## Homo sapiens Fidgetin-like protein 1 (FIGNL1)

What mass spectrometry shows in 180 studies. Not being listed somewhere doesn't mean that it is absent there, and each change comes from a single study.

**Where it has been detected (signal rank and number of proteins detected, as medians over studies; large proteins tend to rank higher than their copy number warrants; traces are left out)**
iPSC-derived neurons	rank 620 of 7500 (2 studies, 280 to 950)
testis	rank 400 of 2000 (1 study)
K029A cells	rank 1500 of 6300 (1 study)
MFM223 and MDA-MB-231 cells	rank 2100 of 6900 (1 study)
C-33 A cells	rank 950 of 1400 (1 study)
prostate cancer cells	rank 3000 of 9600 (1 study)
A375 cells	rank 3100 of 8000 (3 studies, 1100 to 4100)
MIA PaCa-2 cells	rank 3000 of 6500 (2 studies, 2000 to 3900)
THP-1 macrophages	rank 3100 of 7100 (1 study)
OCI-Ly1 cells	rank 3300 of 7900 (1 study)
urothelial cells (Homo sapiens with BK polyomavirus)	rank 3200 of 7500 (1 study)
THP-1 macrophages (Homo sapiens with Vaccinia virus)	rank 3300 of 7200 (1 study)
urothelial cells	rank 3400 of 7500 (1 study)
HaCaT cells (Homo sapiens with Human alphaherpesvirus 1)	rank 3300 of 6600 (1 study)
renal proximal tubular epithelial cells (Homo sapiens with BK polyomavirus)	rank 3500 of 7500 (1 study)
HEK293 Flp-In cells	rank 3800 of 8400 (1 study)
lymphoma cell lines	rank 4000 of 9100 (1 study)
cancer cell lines	rank 3700 of 7300 (1 study)
renal proximal tubular epithelial cells	rank 3800 of 7500 (1 study)
blastocyst	rank 3400 of 5800 (1 study)
K562 cells	rank 3800 of 7500 (8 studies, middle half 2600 to 4900)
RC-K8 cells	rank 4000 of 7800 (1 study)
D283 Med cells	rank 4400 of 9600 (1 study)
LNCaP cells	rank 4300 of 8800 (1 study)
HMC3 cells	rank 4100 of 8200 (1 study)
SH-SY5Y cells	rank 4200 of 8600 (6 studies, 3400 to 4900)
HaCaT cells	rank 4200 of 8400 (3 studies, 3400 to 4500)
MCF7 cells	rank 4000 of 7600 (3 studies, 1400 to 5100)
MOLT-4 cells	rank 3300 of 5000 (1 study)
melanoma cells	rank 4000 of 7400 (1 study)
T47D cells	rank 3600 of 5900 (1 study)
SU.86.86 cells	rank 4300 of 7900 (1 study)
embryoid bodies	rank 4100 of 7200 (1 study)
KM12C cells	rank 4000 of 6800 (1 study)
HEK293 cells	rank 4100 of 7200 (13 studies, middle half 3500 to 4700)
KBM-7 cells	rank 4200 of 7500 (1 study)
induced pluripotent stem cells	rank 4300 of 8000 (4 studies, 950 to 4600)
22Rv1 cells	rank 3900 of 6600 (2 studies, 3900 to 4000)
BT-20 cells	rank 4400 of 8100 (1 study)
MDA-MB-468 cells	rank 4400 of 8200 (2 studies, 3900 to 4900)
SW620 cells	rank 4100 of 7000 (2 studies, 3600 to 4500)
SW480 cells	rank 4300 of 7700 (4 studies, 3500 to 5000)
Jurkat cells	rank 4500 of 8100 (4 studies, 2600 to 5500)
OVCAR-3 cells	rank 4700 of 8700 (2 studies, 4200 to 5100)
KYSE-270 cells	rank 4600 of 8300 (1 study)
NCI-H660 cells	rank 4900 of 9500 (1 study)
HCT116 cells	rank 4700 of 8500 (6 studies, 3000 to 5100)
SaOS-2 cells	rank 4300 of 7000 (1 study)
A2780 cells	rank 4500 of 7600 (2 studies, 3700 to 5300)
fibroblasts (Homo sapiens with Murine respirovirus)	rank 4400 of 7300 (1 study)
DKFZ-BT66 cells	rank 3900 of 5700 (1 study)
HEK293T cells	rank 4600 of 7700 (12 studies, middle half 3900 to 4900)
Mast97 cells	rank 4900 of 8700 (1 study)
MAST109 cells	rank 4900 of 8700 (1 study)
PANC-1 cells	rank 4800 of 8500 (2 studies, 4600 to 5000)
PC-3 cells	rank 4800 of 8300 (2 studies, 4400 to 5200)
DLD-1 cells	rank 5100 of 9300 (2 studies, 4400 to 5800)
SK-MEL-28 cells	rank 5500 of 11000 (1 study)
SK-MEL-2 cells	rank 4300 of 6600 (1 study)
SEM cells	rank 4800 of 8100 (1 study)
embryonic stem cells	rank 5000 of 8900 (1 study)
VL-17A cells	rank 4200 of 6100 (1 study)
EBC-1 cells	rank 4500 of 7100 (1 study)
Flp-In T-REx 293 cells	rank 4900 of 8300 (1 study)
fibroblasts	rank 4600 of 7300 (1 study)
U2OS cells	rank 4900 of 8000 (5 studies, 3900 to 5000)
U937 cells	rank 4600 of 7300 (1 study)
A549 cells	rank 4800 of 7700 (8 studies, middle half 4300 to 5200)
KM12SM cells	rank 4500 of 6700 (1 study)
THP-1 cells	rank 4400 of 6500 (2 studies, 4200 to 4600)
HFFF-TERT fibroblasts (Homo sapiens with Vaccinia virus)	rank 4600 of 6900 (2 studies, 4000 to 5100)
HT-1080 cells	rank 5100 of 8500 (2 studies, 4800 to 5400)
A549-ACE2 cells	rank 4400 of 6300 (1 study)
NCI-H929 cells	rank 5200 of 8500 (1 study)
RKO cells	rank 4800 of 7200 (2 studies, 4400 to 5100)
GAMG cells	rank 4800 of 7400 (1 study)
MM.1S cells	rank 4900 of 7600 (2 studies, 4500 to 5400)
HepG2 cells	rank 4900 of 7500 (4 studies, 1500 to 5800)
LPS141 cells	rank 5100 of 8200 (1 study)
T-ALL cells	rank 4900 of 7500 (1 study)
HAP1 cells	rank 4800 of 7100 (6 studies, 4000 to 4900)
A431 cells	rank 5100 of 8000 (2 studies, 4800 to 5300)
BLM cells	rank 5000 of 7700 (1 study)
Huh7 cells	rank 5600 of 9500 (2 studies, 5500 to 5700)
DAOY cells	rank 4800 of 7000 (1 study)
OV81.2 cells	rank 4900 of 7200 (1 study)
T-REx-293 cells	rank 4900 of 7100 (2 studies, 3600 to 6100)
KCNR cells	rank 5500 of 8700 (1 study)
Flp-In 293 cells	rank 5100 of 7700 (1 study)
MD55A3 cells	rank 5200 of 7700 (1 study)
NCI-H1568 cells	rank 5000 of 7200 (1 study)
foreskin fibroblasts	rank 5700 of 8800 (1 study)
NCI-H2030 cells	rank 5400 of 7900 (1 study)
COR-L24 cells	rank 5600 of 8500 (1 study)
HT-29 cells	rank 5600 of 8300 (4 studies, 3100 to 6600)
glioma stem cells	rank 5700 of 8500 (2 studies, 4700 to 6800)
NALM-6 cells	rank 5600 of 8100 (1 study)
JJN-3 cells	rank 5700 of 8400 (1 study)
LS180 cells	rank 6600 of 11000 (1 study)
iPSC-derived cardiomyocytes	rank 7500 of 11000 (1 study)

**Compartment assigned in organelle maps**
nucleus	NCI-H2009 cells

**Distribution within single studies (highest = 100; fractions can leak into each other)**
BT-20 cells 100, T47D cells 91, SUM149PT cells 84, CAL-51 cells 76, down to HCC1419 cells 45
HT-29 cells 100, induced pluripotent stem cells 66, RKO cells 52
K562 cells 100, NOMO-1 cells 76, MOLM-16 cells 50

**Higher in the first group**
22Rv1 prostate cancer cells vs benign RWPE-1 cells, both in MEM — human 22Rv1 prostate cancer cells vs human RWPE-1 benign prostate epithelial cells — 2.6× (n=3)
ITM2B knockdown vs control — migrasomes purified from human 786-O renal carcinoma cells — 1.8× (n=3)
EBV infection (4 days) vs uninfected — primary B cells isolated from human peripheral blood and cultured — 2.5× (n=3)
EBV infection (7 days) vs uninfected — primary B cells isolated from human peripheral blood and cultured — 2.1× (n=3)
EBV infection (14 days) vs uninfected — primary B cells isolated from human peripheral blood and cultured — 1.6× (n=3)
heat shock vs control — crude chromatin fraction of human HEK293 cells — 2.7× (n=3)
heat shock followed by recovery vs control — crude chromatin fraction of human HEK293 cells — 2.9× (n=3)
MLN4924 (2 µM, 24 h) vs DMSO — human HEK293T cells — 2.1× (n=3)
MLN4924 vs DMSO in complete medium — human HEK293T cells — 1.8× (n=4)
10 h (G2) vs 0 h after release from palbociclib arrest — human hTERT-RPE-1 cells synchronised with palbociclib — 1.4× (n=2)
15 h (M/early G1) vs 0 h after release from palbociclib arrest — human hTERT-RPE-1 cells synchronised with palbociclib — 1.7× (n=2)
iPSC 201B7 vs parental dermal fibroblasts — human induced pluripotent stem cells 201B7 vs human dermal fibroblasts HDF1388 in culture — quantified only in iPSC (n=3)
day 7 of neuronal differentiation vs undifferentiated iPSCs — human KOLF2.1J iPSCs differentiated into neurons in culture — 2.1× (n=5)
day 10 of neuronal differentiation vs undifferentiated iPSCs — human KOLF2.1J iPSCs differentiated into neurons in culture — 2.9× (n=5)
day 14 of neuronal differentiation vs undifferentiated iPSCs — human KOLF2.1J iPSCs differentiated into neurons in culture — 2.5× (n=5)
day 21 of neuronal differentiation vs undifferentiated iPSCs — human KOLF2.1J iPSCs differentiated into neurons in culture — 3.4× (n=5)
day 28 of neuronal differentiation vs undifferentiated iPSCs — human KOLF2.1J iPSCs differentiated into neurons in culture — 3.5× (n=5)
pitavastatin plus GGPP vs pitavastatin alone, in BRAF-inhibitor resistant cells — human K029A melanoma cells — 1.5× (n=3)
large cell carcinoma vs adenocarcinoma — early-stage non-small cell lung cancer tumours — 1.3× (n=22)
large cell neuroendocrine carcinoma vs adenocarcinoma — early-stage non-small cell lung cancer tumours — 1.4× (n=10)
2% DMSO vs N2B27 medium without DMSO — human naive pluripotent stem cells differentiated in 2D culture toward trophectoderm — 1.8×

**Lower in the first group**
6 Gy irradiation (48 h) vs untreated, in PBRM1 knockout cells — human 1BR3-hTERT immortalized fibroblasts — 3.1× (n=2)
riboflavin-deficient vs 1 µM riboflavin medium, 144 h — human A375 melanoma cells — 1.7× (n=5)
gefitinib (48 h) vs untreated, both with control siRNA — human A431 epidermoid carcinoma cells — 1.4× (n=3)
20 µM E2 vs untreated — human BT474 breast cancer cells — 2.1× (n=4)
Torin vs DMSO — cultured human cells (FamC set) — 1.4× (n=4)
Torin plus ATR inhibitor vs Torin alone — cultured human cells (FamB set) — 1.5× (n=4)
5 µM FRB44 vs untreated — patient-derived GNS166 glioma stem cells cultured as adherent neural stem cell cultures — 2× (n=4)
5 µM FRB56 vs untreated — patient-derived GNS166 glioma stem cells cultured as adherent neural stem cell cultures — 1.8× (n=4)
gefitinib-resistant HCC827/GR vs parental HCC827 — human HCC827 lung adenocarcinoma cells — quantified only in HCC827 parental (n=3)
cycloheximide (100 µg/ml, 24 h) vs DMSO — human HEK293 cells — 1.3× (n=3)
hypoxia (1% O2, 1 week) vs normoxia (21% O2) — human HEK293 wild-type cells — 1.6× (n=3)
chronic heat stress 39 °C for 1 day vs 37 °C, Hsp90α knockout — human HEK293T cells — 1.8× (n=3)
chronic heat stress 39 °C for 1 day vs 37 °C, Hsp90β knockout — human HEK293T cells — 2× (n=3)
PHD2 and GSTP1 double knockout vs control — human HT29 colorectal cancer cells — 2× (n=3)
replicative senescent vs proliferative — NP-40-insoluble fraction of human IMR90 lung fibroblasts — 2.2× (n=4)
replicative senescent vs proliferative, both ATP-supplemented — NP-40-insoluble fraction of human IMR90 lung fibroblasts — 1.9× (n=4)
DMAG-17 (3 days) vs untreated — proliferative early-passage human IMR90 lung fibroblasts — 2.8× (n=3)
hydrogen peroxide (2 h, lysed 24 h later) vs untreated — proliferative early-passage human IMR90 lung fibroblasts — 2.1× (n=3)
replicative senescence vs proliferative cells — human IMR90 lung fibroblasts — 1.8× (n=4)
replicative senescence vs proliferative, both treated with 8 uM Bortezomib for 4 h — human IMR90 lung fibroblasts — 1.5× (n=4)
Ngn2-induced neurons (18 days) vs hiPSCs — human hiPSC-derived Ngn2-induced neurons vs human hiPSCs — 16× (n=2)
day 8 vs day 0 of neuronal differentiation — H9 human embryonic stem cells differentiating into induced neurons by NGN2 induction — 1.7× (n=2)
day 10 vs day 0 of neuronal differentiation — H9 human embryonic stem cells differentiating into induced neurons by NGN2 induction — 2× (n=2)
day 12 vs day 0 of neuronal differentiation — H9 human embryonic stem cells differentiating into induced neurons by NGN2 induction — 2.2× (n=2)
day 17 of differentiation vs day 0 — human induced pluripotent stem cells differentiated into keratinocytes in culture — 2.1× (n=5)
day 5 vs day 3 of doxycycline-induced NGN3 differentiation — human NGN3-inducible iPSC-derived neurons (NGN3m line) differentiated in culture — quantified only in Day 3 (n=3)
day 4 of differentiation vs day 0 iPSCs — human Ff-I01 iPSCs differentiated into hepatocyte-like cells in 2D culture — 2.1× (n=2)
day 7 of differentiation vs day 0 iPSCs — human Ff-I01 iPSCs differentiated into hepatocyte-like cells in 2D culture — 2.1× (n=3)
day 9 of differentiation vs day 0 iPSCs — human Ff-I01 iPSCs differentiated into hepatocyte-like cells in 2D culture — 2× (n=3)
day 11 of differentiation vs day 0 iPSCs — human Ff-I01 iPSCs differentiated into hepatocyte-like cells in 2D culture — 2.8× (n=3); this study has 3 more such comparisons
pitavastatin (24 h) vs DMSO, in BRAF-inhibitor resistant cells — human K029A melanoma cells — 1.4× (n=3)
compound T (48 h) vs DMSO — human LNCaP cells — 2.3× (n=3)
STARD7 shRNA knockdown vs control shRNA — human MCF7 breast cancer cells — 2.9× (n=3)
tamoxifen-resistant (TAMR) vs parental, both serum-starved and unstimulated — human MCF7 breast cancer cells — 2.4× (n=3)
palbociclib (7 days) vs DMSO, in serum-containing medium — human MDA-MB-231 breast cancer cells — 2.3× (n=2)
palbociclib (7 days) vs DMSO, serum-free medium for the last 24 h — human MDA-MB-231 breast cancer cells — 2× (n=3)
doxycycline-induced CTTN knockdown vs uninduced — Mel-167 circulating melanoma tumor cell line with doxycycline-inducible CTTN shRNA — 3.2× (n=3)
palbociclib (24 h) vs DMSO — human MM.1S multiple myeloma cells — 1.6× (n=2)
YKL-06-102 (24 h) vs DMSO — human MM.1S multiple myeloma cells — 1.6× (n=2)
dexamethasone vs solvent control — human MM1.S multiple myeloma cells — 1.9× (n=4)
dexamethasone plus spironolactone 10 µM vs solvent control — human MM1.S multiple myeloma cells — 1.7× (n=4)
E14 (1 µM, 18 h) vs DMSO — human MM.1S multiple myeloma cells — 2.4× (n=4)
ALKAL2 with lorlatinib vs ALKAL2 alone, 24 h — human NB1 neuroblastoma cells — 1.5× (n=2)
IFN-γ (48 h) vs no IFN-γ, both with PTP4A1 siRNA — human NCI-H1944 lung adenocarcinoma cells — 1.5× (n=3)
doxycycline-induced CDS2 knockout vs DMSO vehicle — human OMM2.5 uveal melanoma cells expressing Cas9 with a doxycycline-inducible CDS2 sgRNA — 3.3× (n=3)
RMC-7977 (24 h) vs DMSO — human PANC-1 pancreatic cancer cells — 2× (n=3)
RMC-7977 (168 h) vs DMSO — human PANC-1 pancreatic cancer cells — 2.7× (n=3)
sotorasib (3 days) vs DMSO — human pancreatic ductal adenocarcinoma cells — 1.7× (n=3)
compound T (48 h) vs DMSO — human PC3 cells — 5.2× (n=3)
FT671 vs DMSO, undifferentiated — human SH-SY5Y neuroblastoma cells — 2.5× (n=3)
differentiation for 10 days vs undifferentiated, wild type — human SH-SY5Y neuroblastoma cells — 2.7× (n=3)
10-fold excess cysteine vs complete medium (24 h) — human SKBR3 cells — 1.7× (n=3)
hypoxia vs normoxia, both at pH 7.4 — human SW1222 colorectal cancer cells — 1.5× (n=3)
hypoxia vs normoxia, both at pH 6.4 — human SW1222 colorectal cancer cells — 3× (n=3)
acidic pH 6.4 vs pH 7.4, both in hypoxia — human SW1222 colorectal cancer cells — 2.5× (n=3)
SW620 vs SW480 cells — human SW620 colorectal adenocarcinoma cells vs human SW480 colorectal adenocarcinoma cells — 1.7× (n=3)
Semliki Forest virus infection vs mock — human THP-1 cells — 2.5× (n=4)
Nutlin-3a (24 h) vs DMSO, in parental cells — human U2OS osteosarcoma cells — 2.2× (n=10)
Nutlin-3a (24 h) vs DMSO, in RFX7 knock-out cells — human U2OS osteosarcoma cells — 1.8× (n=10)
TBXT-inhibiting DARPin D4 vs control DARPin E3_5, both with non-targeting sgRNA — human UM-Chor1 chordoma cells expressing Cas9 — 1.9× (n=3)
TBXT-inhibiting DARPin D4 vs control DARPin E3_5, both with IGFBP3 knockout — human UM-Chor1 chordoma cells expressing Cas9 — 2× (n=3)
100 mM ethanol for 48 h vs untreated — human VL-17A cells (HepG2 derivative overexpressing alcohol dehydrogenase and CYP2E1) — 1.6× (n=5)

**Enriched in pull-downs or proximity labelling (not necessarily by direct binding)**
RAF1-TurboID vs GFP-TurboID, both in full medium — streptavidin pull-downs of biotinylated proteins from human cells with doxycycline-inducible TurboID fusions — 2.2× (n=3)
RAF1 catalytic domain-TurboID vs GFP-TurboID, both in full medium — streptavidin pull-downs of biotinylated proteins from human cells with doxycycline-inducible TurboID fusions — 2.7× (n=3)
RAF1 catalytic domain-TurboID vs GFP-TurboID, both amino acid starved for 30 min — streptavidin pull-downs of biotinylated proteins from human cells with doxycycline-inducible TurboID fusions — 2.5× (n=3)
TOM20-miniTurbo BioID vs CPT1A-miniTurbo BioID control — streptavidin pull-downs of biotinylated proteins from human HCT116 cells expressing endogenous miniTurbo fusions — 5.3× (n=2)
PLPBP co-immunoprecipitation vs control IgG — co-immunoprecipitations from human HEK293 cells — quantified only in PLPBP IP (n=4)
TurboID-TTC5 pull-down vs untagged cells, both DMSO — streptavidin pull-downs of biotinylated proteins from human Flp-In T-REx HEK293 cells — 2.3× (n=2)
TRMT112-BirA* pull-down vs BirA* alone — BioID streptavidin pull-downs from human HEK293T cells — 3.4× (n=5)
StcE E447D pull-down vs unenriched lysate — StcE E447D mucin pull-downs from human K562 leukemia cell lysate vs human K562 leukemia cell lysate — 6.8× (n=3)

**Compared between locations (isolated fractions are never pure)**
nuclear fraction vs cytoplasmic fraction — Homo sapiens HEK293F cells — 4.7× higher (n=4)
HepG2 cells vs PH5CH hepatocytes — Homo sapiens — 7.2× lower (n=3)
HLE cells vs PH5CH hepatocytes — Homo sapiens — 1.8× lower (n=3)
HT-29 cells vs iPSCs — Homo sapiens — 1.5× higher (n=3)

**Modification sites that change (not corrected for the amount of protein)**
S157 phosphorylation (Q6PIW4): cisplatin for 24 h vs untreated, V5-CT45 cells — human OVCAR5 ovarian cancer cells — 1.7× higher (n=4)
S160 phosphorylation (Q6PIW4): 10% serum (10 min) vs untreated — human HaCaT cells — 51× lower (n=4)